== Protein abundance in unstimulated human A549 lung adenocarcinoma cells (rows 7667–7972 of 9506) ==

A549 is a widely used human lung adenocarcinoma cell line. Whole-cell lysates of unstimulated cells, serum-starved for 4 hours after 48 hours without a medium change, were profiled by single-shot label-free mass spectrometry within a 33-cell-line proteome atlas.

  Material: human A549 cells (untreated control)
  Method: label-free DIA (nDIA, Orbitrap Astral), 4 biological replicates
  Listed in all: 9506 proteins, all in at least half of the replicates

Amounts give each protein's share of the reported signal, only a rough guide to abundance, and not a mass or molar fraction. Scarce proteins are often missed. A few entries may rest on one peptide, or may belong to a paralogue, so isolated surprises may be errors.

  OSBPL6, Oxysterol-binding protein-related protein 6 [4.5 ppm]
  SMPD1, Sphingomyelin phosphodiesterase [4.5 ppm]
  SLX4IP, Protein SLX4IP [4.5 ppm]
  ERBB3, Receptor tyrosine-protein kinase erbB-3 [4.5 ppm]
  SPIRE1, Protein spire homolog 1 [4.5 ppm]
  TFAP2C, Transcription factor AP-2 gamma [4.5 ppm]
  ZFAND5, AN1-type zinc finger protein 5 [4.5 ppm]
  BCL2L2, Bcl-2-like protein 2 [4.5 ppm]
  PROSER3, Proline and serine-rich protein 3 [4.5 ppm]
  RBFA, Putative ribosome-binding factor A, mitochondrial [4.5 ppm]
  ODF2, Outer dense fiber protein 2 [4.5 ppm]
  MYRF, Myelin regulatory factor [4.5 ppm]
  SENP7, Sentrin-specific protease 7 [4.5 ppm]
  STXBP5L, Syntaxin-binding protein 5-like [4.5 ppm]
  HACD4, Very-long-chain (3R)-3-hydroxyacyl-CoA dehydratase 4 [4.5 ppm]
  QSOX1, Sulfhydryl oxidase 1 [4.5 ppm]
  BBS2, BBSome complex member BBS2 [4.5 ppm]
  PRKCZ, Protein kinase C zeta type [4.4 ppm]
  LGR4, Leucine-rich repeat-containing G-protein coupled receptor 4 [4.4 ppm]
  TENT2, Poly(A) RNA polymerase GLD2 [4.4 ppm]
  CMC4, Cx9C motif-containing protein 4 [4.4 ppm]
  ULK1, Serine/threonine-protein kinase ULK1 [4.4 ppm]
  MUTYH, Adenine DNA glycosylase [4.4 ppm]
  GGACT, Gamma-glutamylaminecyclotransferase [4.4 ppm]
  PLA2G15, Lysosomal phospholipase A and acyltransferase [4.4 ppm]
  HEXD, Hexosaminidase D [4.4 ppm]
  YDJC, Carbohydrate deacetylase [4.4 ppm]
  IFT80, Intraflagellar transport protein 80 homolog [4.4 ppm]
  CEP20, Centrosomal protein 20 [4.4 ppm]
  TULP3, Tubby-related protein 3 [4.4 ppm]
  SLC4A8, Electroneutral sodium bicarbonate exchanger 1 [4.4 ppm]
  DENND6A, Protein DENND6A [4.4 ppm]
  IFIT1, Antiviral innate immune response effector IFIT1 [4.4 ppm]
  INPP5B, Type II inositol 1,4,5-trisphosphate 5-phosphatase [4.4 ppm]
  ZNF691, Zinc finger protein 691 [4.4 ppm]
  PLCXD3, PI-PLC X domain-containing protein 3 [4.4 ppm]
  RGP1, RAB6A-GEF complex partner protein 2 [4.4 ppm]
  VANGL2, Vang-like protein 2 [4.4 ppm]
  ZNF451, E3 SUMO-protein ligase ZNF451 [4.4 ppm]
  METAP1D, Methionine aminopeptidase 1D, mitochondrial [4.4 ppm]
  TMEM168, Transmembrane protein 168 [4.4 ppm]
  ZFP36L1, mRNA decay activator protein ZFP36L1 [4.4 ppm]
  MTG2, Mitochondrial ribosome-associated GTPase 2 [4.4 ppm]
  PUSL1, tRNA pseudouridine synthase-like 1 [4.4 ppm]
  UNC50, Protein unc-50 homolog [4.4 ppm]
  PPT2, Lysosomal thioesterase PPT2 [4.4 ppm]
  CENATAC, Centrosomal AT-AC splicing factor [4.4 ppm]
  EPC1, Enhancer of polycomb homolog 1 [4.4 ppm]
  MTIF3, Translation initiation factor IF-3, mitochondrial [4.4 ppm]
  RPS26P11, Putative ribosomal protein eS26-like [4.4 ppm]
  UBXN2B, UBX domain-containing protein 2B [4.3 ppm]
  UQCC4, Ubiquinol-cytochrome c reductase complex assembly factor 4 [4.3 ppm]
  ERCC8, DNA excision repair protein ERCC-8 [4.3 ppm]
  SPRY4, Protein sprouty homolog 4 [4.3 ppm]
  KALRN, Kalirin [4.3 ppm]
  UBXN8, UBX domain-containing protein 8 [4.3 ppm]
  PDE4A, 3',5'-cyclic-AMP phosphodiesterase 4A [4.3 ppm]
  STARD4, StAR-related lipid transfer protein 4 [4.3 ppm]
  P4HA3, Prolyl 4-hydroxylase subunit alpha-3 [4.3 ppm]
  IFITM3, Interferon-induced transmembrane protein 3 [4.3 ppm]
  MDM1, Nuclear protein MDM1 [4.3 ppm]
  OXLD1, Oxidoreductase-like domain-containing protein 1 [4.3 ppm]
  NCR3LG1, Natural cytotoxicity triggering receptor 3 ligand 1 [4.3 ppm]
  SCAPER, S phase cyclin A-associated protein in the endoplasmic reticulum [4.3 ppm]
  AFF1, AF4/FMR2 family member 1 [4.3 ppm]
  RGS21, Regulator of G-protein signaling 21 [4.3 ppm]
  NRBP2, Nuclear receptor-binding protein 2 [4.3 ppm]
  AFG1L, AFG1-like ATPase [4.3 ppm]
  MGAT4B, Alpha-1,3-mannosyl-glycoprotein 4-beta-N-acetylglucosaminyltransferase B [4.3 ppm]
  TRAF3IP1, TRAF3-interacting protein 1 [4.3 ppm]
  ZNF646, Zinc finger protein 646 [4.3 ppm]
  TASP1, Threonine aspartase 1 [4.3 ppm]
  DXO, Decapping and exoribonuclease protein [4.3 ppm]
  GYG2, Glycogenin-2 [4.3 ppm]
  SNX10, Sorting nexin-10 [4.3 ppm]
  NDST1, Bifunctional heparan sulfate N-deacetylase/N-sulfotransferase 1 [4.3 ppm]
  ASTE1, Single-strand DNA endonuclease ASTE1 [4.3 ppm]
  ARHGAP32, Rho GTPase-activating protein 32 [4.3 ppm]
  LIN52, Protein lin-52 homolog [4.3 ppm]
  SLC35F5, Solute carrier family 35 member F5 [4.3 ppm]
  ST3GAL1, CMP-N-acetylneuraminate-beta-galactosamide-alpha-2,3-sialyltransferase 1 [4.3 ppm]
  TNS2, Tensin-2 [4.3 ppm]
  CDC42EP3, Cdc42 effector protein 3 [4.3 ppm]
  APLF, Aprataxin and PNK-like factor [4.3 ppm]
  DALRD3, DALR anticodon-binding domain-containing protein 3 [4.3 ppm]
  GPN2, GPN-loop GTPase 2 [4.3 ppm]
  GATAD1, GATA zinc finger domain-containing protein 1 [4.3 ppm]
  THAP4, Peroxynitrite isomerase THAP4 [4.3 ppm]
  NEDD9, Enhancer of filamentation 1 [4.2 ppm]
  HNF1A, Hepatocyte nuclear factor 1-alpha [4.2 ppm]
  GNPTG, N-acetylglucosamine-1-phosphotransferase subunit gamma [4.2 ppm]
  ANKRD46, Ankyrin repeat domain-containing protein 46 [4.2 ppm]
  CDKN1A, Cyclin-dependent kinase inhibitor 1 [4.2 ppm]
  TCEANC2, Transcription elongation factor A N-terminal and central domain-containing protein 2 [4.2 ppm]
  SLC35B1, Solute carrier family 35 member B1 [4.2 ppm]
  RCBTB1, RCC1 and BTB domain-containing protein 1 [4.2 ppm]
  FGFR3, Fibroblast growth factor receptor 3 [4.2 ppm]
  CFAP418, Cilia- and flagella-associated protein 418 [4.2 ppm]
  AP5M1, AP-5 complex subunit mu-1 [4.2 ppm]
  AMOTL2, Angiomotin-like protein 2 [4.2 ppm]
  DYNC2LI1, Cytoplasmic dynein 2 light intermediate chain 1 [4.2 ppm]
  PLAAT3, Phospholipase A and acyltransferase 3 [4.2 ppm]
  KIF27, Kinesin-like protein KIF27 [4.2 ppm]
  JADE2, E3 ubiquitin-protein ligase Jade-2 [4.2 ppm]
  NFATC1, Nuclear factor of activated T-cells, cytoplasmic 1 [4.2 ppm]
  HMSD, Serpin-like protein HMSD [4.2 ppm]
  EXT1, Exostosin-1 [4.2 ppm]
  TRIM41, E3 ubiquitin-protein ligase TRIM41 [4.2 ppm]
  PRADC1, Protease-associated domain-containing protein 1 [4.2 ppm]
  CRYBG2, Beta/gamma crystallin domain-containing protein 2 [4.2 ppm]
  ADGRL2, Adhesion G protein-coupled receptor L2 [4.2 ppm]
  RAB3IL1, Guanine nucleotide exchange factor for Rab-3A [4.2 ppm]
  LRP8, Low-density lipoprotein receptor-related protein 8 [4.2 ppm]
  PHLDA1, Pleckstrin homology-like domain family A member 1 [4.2 ppm]
  RGS3, Regulator of G-protein signaling 3 [4.2 ppm]
  TEDC2, Tubulin epsilon and delta complex protein 2 [4.2 ppm]
  LRRC28, Leucine-rich repeat-containing protein 28 [4.2 ppm]
  PPP2R3A, Serine/threonine-protein phosphatase 2A regulatory subunit B'' subunit alpha [4.2 ppm]
  HOGA1, 4-hydroxy-2-oxoglutarate aldolase, mitochondrial [4.2 ppm]
  MMACHC, Cyanocobalamin reductase / alkylcobalamin dealkylase [4.2 ppm]
  FBXO9, F-box only protein 9 [4.2 ppm]
  SLC16A2, Monocarboxylate transporter 8 [4.2 ppm]
  RGS4, Regulator of G-protein signaling 4 [4.2 ppm]
  MMAA, Methylmalonic aciduria type A protein, mitochondrial [4.2 ppm]
  AR, Androgen receptor [4.1 ppm]
  CFAP91, Cilia- and flagella-associated protein 91 [4.1 ppm]
  JMJD8, JmjC domain-containing protein 8 [4.1 ppm]
  DCAF16, DDB1- and CUL4-associated factor 16 [4.1 ppm]
  PCK1, Phosphoenolpyruvate carboxykinase, cytosolic [GTP] [4.1 ppm]
  CCDC61, Centrosomal protein CCDC61 [4.1 ppm]
  RARB, Retinoic acid receptor beta [4.1 ppm]
  ZNF770, Zinc finger protein 770 [4.1 ppm]
  METTL8, tRNA N(3)-cytidine methyltransferase METTL8, mitochondrial [4.1 ppm]
  DYNC2I1, Cytoplasmic dynein 2 intermediate chain 1 [4.1 ppm]
  NPAT, Protein NPAT [4.1 ppm]
  C2CD3, C2 domain-containing protein 3 [4.1 ppm]
  AZI2, 5-azacytidine-induced protein 2 [4.1 ppm]
  LMTK2, Serine/threonine-protein kinase LMTK2 [4.1 ppm]
  CUL9, Cullin-9 [4.1 ppm]
  POM121, Nuclear envelope pore membrane protein POM 121 [4.1 ppm]
  MTF2, Metal-response element-binding transcription factor 2 [4.1 ppm]
  TEAD4, Transcriptional enhancer factor TEF-3 [4.1 ppm]
  WDR20, WD repeat-containing protein 20 [4.1 ppm]
  MYORG, Myogenesis-regulating glycosidase [4.1 ppm]
  XYLT2, Xylosyltransferase 2 [4.1 ppm]
  PPDPF, Pancreatic progenitor cell differentiation and proliferation factor [4.1 ppm]
  TRNAU1AP, tRNA selenocysteine 1-associated protein 1 [4.1 ppm]
  ZZZ3, ZZ-type zinc finger-containing protein 3 [4.1 ppm]
  SLC35C2, Solute carrier family 35 member C2 [4.1 ppm]
  TCF3, Transcription factor E2-alpha [4.1 ppm]
  KAT14, Cysteine-rich protein 2-binding protein [4.1 ppm]
  MARVELD1, MARVEL domain-containing protein 1 [4.1 ppm]
  FAM193A, Protein FAM193A [4.1 ppm]
  TTC12, Tetratricopeptide repeat protein 12 [4.1 ppm]
  TNFRSF1A, Tumor necrosis factor receptor superfamily member 1A [4.1 ppm]
  CEP128, Centrosomal protein of 128 kDa [4.1 ppm]
  MMP15, Matrix metalloproteinase-15 [4.1 ppm]
  SUMO3, Small ubiquitin-related modifier 3 [4.1 ppm]
  ZBTB2, Zinc finger and BTB domain-containing protein 2 [4.1 ppm]
  MYO1A, Unconventional myosin-Ia [4.1 ppm]
  ZNF146, Zinc finger protein OZF [4.1 ppm]
  BMPR2, Bone morphogenetic protein receptor type-2 [4.1 ppm]
  MTERF1, Transcription termination factor 1, mitochondrial [4.1 ppm]
  ZBTB7A, Zinc finger and BTB domain-containing protein 7A [4.1 ppm]
  CAMKMT, Calmodulin-lysine N-methyltransferase [4.1 ppm]
  COX18, Cytochrome c oxidase assembly protein COX18, mitochondrial [4.1 ppm]
  RUNDC1, RUN domain-containing protein 1 [4.1 ppm]
  FKBPL, FK506-binding protein-like [4.1 ppm]
  MAST3, Microtubule-associated serine/threonine-protein kinase 3 [4.1 ppm]
  RNF146, E3 ubiquitin-protein ligase RNF146 [4.1 ppm]
  MCM9, DNA helicase MCM9 [4.1 ppm]
  GGNBP2, Gametogenetin-binding protein 2 [4.1 ppm]
  SYNC, Syncoilin [4.1 ppm]
  KRT9, Keratin, type I cytoskeletal 9 [4.1 ppm]
  SUMF1, Formylglycine-generating enzyme [4.1 ppm]
  ZBTB21, Zinc finger and BTB domain-containing protein 21 [4.1 ppm]
  NAV3, Neuron navigator 3 [4.1 ppm]
  MYSM1, Deubiquitinase MYSM1 [4.1 ppm]
  PIGQ, Phosphatidylinositol N-acetylglucosaminyltransferase subunit Q [4 ppm]
  CFH, Complement factor H [4 ppm]
  ACVR1B, Activin receptor type-1B [4 ppm]
  ANTKMT, Adenine nucleotide translocase lysine N-methyltransferase [4 ppm]
  NAT9, Alpha/beta-tubulin-N-acetyltransferase 9 [4 ppm]
  FRAS1, Extracellular matrix organizing protein FRAS1 [4 ppm]
  PIGH, Phosphatidylinositol N-acetylglucosaminyltransferase subunit H [4 ppm]
  CRTC3, CREB-regulated transcription coactivator 3 [4 ppm]
  FADS3, Fatty acid desaturase 3 [4 ppm]
  VAMP4, Vesicle-associated membrane protein 4 [4 ppm]
  GBA2, Non-lysosomal glucosylceramidase [4 ppm]
  USP38, Ubiquitin carboxyl-terminal hydrolase 38 [4 ppm]
  CDC6, Cell division control protein 6 homolog [4 ppm]
  DEPDC5, GATOR1 complex protein DEPDC5 [4 ppm]
  SMDT1, Essential MCU regulator, mitochondrial [4 ppm]
  TECPR1, Tectonin beta-propeller repeat-containing protein 1 [4 ppm]
  NUS1, Dehydrodolichyl diphosphate synthase complex subunit NUS1 [4 ppm]
  CDC7, Cell division cycle 7-related protein kinase [4 ppm]
  KLHL25, Kelch-like protein 25 [4 ppm]
  ENTPD2, Ectonucleoside triphosphate diphosphohydrolase 2 [4 ppm]
  MIEF2, Mitochondrial dynamics protein MID49 [4 ppm]
  PCTP, Phosphatidylcholine transfer protein [4 ppm]
  REST, RE1-silencing transcription factor [4 ppm]
  TREX1, Three-prime repair exonuclease 1 [4 ppm]
  CPNE7, Copine-7 [4 ppm]
  DZIP3, E3 ubiquitin-protein ligase DZIP3 [4 ppm]
  SIAH1, E3 ubiquitin-protein ligase SIAH1 [4 ppm]
  GTF3C6, General transcription factor 3C polypeptide 6 [4 ppm]
  FURIN, Furin [4 ppm]
  ZNHIT3, Zinc finger HIT domain-containing protein 3 [4 ppm]
  STK17B, Serine/threonine-protein kinase 17B [4 ppm]
  MANEA, Glycoprotein endo-alpha-1,2-mannosidase [4 ppm]
  SOX4, Transcription factor SOX-4 [4 ppm]
  SPHK2, Sphingosine kinase 2 [4 ppm]
  CASZ1, Zinc finger protein castor homolog 1 [4 ppm]
  ING5, Inhibitor of growth protein 5 [4 ppm]
  PAQR4, Progestin and adipoQ receptor family member 4 [4 ppm]
  SPATA2, Spermatogenesis-associated protein 2 [4 ppm]
  HECW1, E3 ubiquitin-protein ligase HECW1 [4 ppm]
  RELB, Transcription factor RelB [4 ppm]
  PIGP, Phosphatidylinositol N-acetylglucosaminyltransferase subunit P [4 ppm]
  DGKE, Diacylglycerol kinase epsilon [4 ppm]
  HMGN3, High mobility group nucleosome-binding domain-containing protein 3 [4 ppm]
  CDIN1, CDAN1-interacting nuclease 1 [4 ppm]
  LPAR1, Lysophosphatidic acid receptor 1 [4 ppm]
  ZNF507, Zinc finger protein 507 [4 ppm]
  SETD1B, Histone-lysine N-methyltransferase SETD1B [4 ppm]
  EVI5, Ecotropic viral integration site 5 protein homolog [4 ppm]
  SLC41A3, Solute carrier family 41 member 3 [4 ppm]
  ARMC5, Armadillo repeat-containing protein 5 [4 ppm]
  KANSL2, KAT8 regulatory NSL complex subunit 2 [4 ppm]
  NTS, Neurotensin/neuromedin N [3.9 ppm]
  CSNK1G2, Casein kinase I isoform gamma-2 [3.9 ppm]
  RGPD2, RANBP2-like and GRIP domain-containing protein 2 [3.9 ppm]
  NUFIP1, FMR1-interacting protein NUFIP1 [3.9 ppm]
  MTMR3, Phosphatidylinositol-3,5-bisphosphate 3-phosphatase MTMR3 [3.9 ppm]
  ST3GAL5, Lactosylceramide alpha-2,3-sialyltransferase [3.9 ppm]
  PYURF, Protein preY, mitochondrial [3.9 ppm]
  SAMD11, Sterile alpha motif domain-containing protein 11 [3.9 ppm]
  SMPD2, Sphingomyelin phosphodiesterase 2 [3.9 ppm]
  CTNNBIP1, Beta-catenin-interacting protein 1 [3.9 ppm]
  NXT2, NTF2-related export protein 2 [3.9 ppm]
  LIN37, Protein lin-37 homolog [3.9 ppm]
  MPV17L2, Mpv17-like protein 2 [3.9 ppm]
  TRAF3, TNF receptor-associated factor 3 [3.9 ppm]
  RAB30, Ras-related protein Rab-30 [3.9 ppm]
  ANKRD2, Ankyrin repeat domain-containing protein 2 [3.9 ppm]
  ABTB2, Ankyrin repeat and BTB/POZ domain-containing protein 2 [3.9 ppm]
  ARSK, Arylsulfatase K [3.9 ppm]
  PRDM2, PR domain zinc finger protein 2 [3.9 ppm]
  STC2, Stanniocalcin-2 [3.9 ppm]
  DGKZ, Diacylglycerol kinase zeta [3.9 ppm]
  EIF2AK3, Eukaryotic translation initiation factor 2-alpha kinase 3 [3.9 ppm]
  SLC11A2, Natural resistance-associated macrophage protein 2 [3.9 ppm]
  CLCN6, H(+)/Cl(-) exchange transporter 6 [3.9 ppm]
  CETN3, Centrin-3 [3.9 ppm]
  DAAM1, Disheveled-associated activator of morphogenesis 1 [3.9 ppm]
  APEX2, DNA-(apurinic or apyrimidinic site) endonuclease 2 [3.9 ppm]
  PRDM15, PR domain zinc finger protein 15 [3.9 ppm]
  NEURL4, Neuralized-like protein 4 [3.9 ppm]
  POC1B, POC1 centriolar protein homolog B [3.9 ppm]
  NCALD, Neurocalcin-delta [3.9 ppm]
  WDR24, GATOR2 complex protein WDR24 [3.9 ppm]
  SP2, Transcription factor Sp2 [3.9 ppm]
  MANEAL, Glycoprotein endo-alpha-1,2-mannosidase-like protein [3.9 ppm]
  DTWD1, tRNA-uridine aminocarboxypropyltransferase 1 [3.9 ppm]
  RAB11FIP2, Rab11 family-interacting protein 2 [3.9 ppm]
  TIFA, TRAF-interacting protein with FHA domain-containing protein A [3.9 ppm]
  USP54, Ubiquitin carboxyl-terminal hydrolase 54 [3.8 ppm]
  GNG11, Guanine nucleotide-binding protein G(I)/G(S)/G(O) subunit gamma-11 [3.8 ppm]
  C3orf33, Protein C3orf33 [3.8 ppm]
  MGAM2, Probable maltase-glucoamylase 2 [3.8 ppm]
  WDR83OS, PAT complex subunit Asterix [3.8 ppm]
  COL1A1, Collagen alpha-1(I) chain [3.8 ppm]
  SREK1IP1, Protein SREK1IP1 [3.8 ppm]
  PRKX, cAMP-dependent protein kinase catalytic subunit PRKX [3.8 ppm]
  R3HCC1L, Coiled-coil domain-containing protein R3HCC1L [3.8 ppm]
  KLHL36, Kelch-like protein 36 [3.8 ppm]
  MSX2, Homeobox protein MSX-2 [3.8 ppm]
  C6orf89, Bombesin receptor-activated protein C6orf89 [3.8 ppm]
  AHDC1, Transcription factor Gibbin [3.8 ppm]
  WNK2, Serine/threonine-protein kinase WNK2 [3.8 ppm]
  DNAJC22, DnaJ homolog subfamily C member 22 [3.8 ppm]
  PIGA, Phosphatidylinositol N-acetylglucosaminyltransferase subunit A [3.8 ppm]
  KLHL26, Kelch-like protein 26 [3.8 ppm]
  ANKRD49, Ankyrin repeat domain-containing protein 49 [3.8 ppm]
  AMN1, Protein AMN1 homolog [3.8 ppm]
  BNIP3, BCL2/adenovirus E1B 19 kDa protein-interacting protein 3 [3.8 ppm]
  KLHL5, Kelch-like protein 5 [3.8 ppm]
  GRTP1, Growth hormone-regulated TBC protein 1 [3.8 ppm]
  RASSF10, Ras association domain-containing protein 10 [3.8 ppm]
  MYC, Myc proto-oncogene protein [3.8 ppm]
  HLA-H, Putative HLA class I histocompatibility antigen, alpha chain H [3.8 ppm]
  CCDC138, Coiled-coil domain-containing protein 138 [3.8 ppm]
  TMEM102, Transmembrane protein 102 [3.8 ppm]
  MTRF1, Peptide chain release factor 1, mitochondrial [3.8 ppm]
  ASB7, Ankyrin repeat and SOCS box protein 7 [3.8 ppm]
  SLC9A1, Sodium/hydrogen exchanger 1 [3.8 ppm]
  LARP1B, La-related protein 1B [3.8 ppm]
  KRT2, Keratin, type II cytoskeletal 2 epidermal [3.8 ppm]
  PJA1, E3 ubiquitin-protein ligase Praja-1 [3.8 ppm]
  SRGAP3, SLIT-ROBO Rho GTPase-activating protein 3 [3.8 ppm]
  LYRM1, LYR motif-containing protein 1 [3.8 ppm]
  UBL3, Ubiquitin-like protein 3 [3.8 ppm]
  PAQR9, Membrane progestin receptor epsilon [3.8 ppm]
  TTC7B, Tetratricopeptide repeat protein 7B [3.8 ppm]
  CENPK, Centromere protein K [3.8 ppm]
  LCOR, Ligand-dependent corepressor [3.8 ppm]